LOC100499963 (Ribosomal eL28/Mak16 domain-containing protein), Glycine max

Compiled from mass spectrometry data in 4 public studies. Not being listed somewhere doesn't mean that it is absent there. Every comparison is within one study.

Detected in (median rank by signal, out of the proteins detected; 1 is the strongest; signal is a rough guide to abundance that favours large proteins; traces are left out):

- radicle [no. 320 of 3100 (1 study)]
- root [no. 1400 of 5500 (1 study)]
- leaf [no. 850 of 1800 (1 study)]
- alternative protein food [no. 1600 of 4300 (1 study)]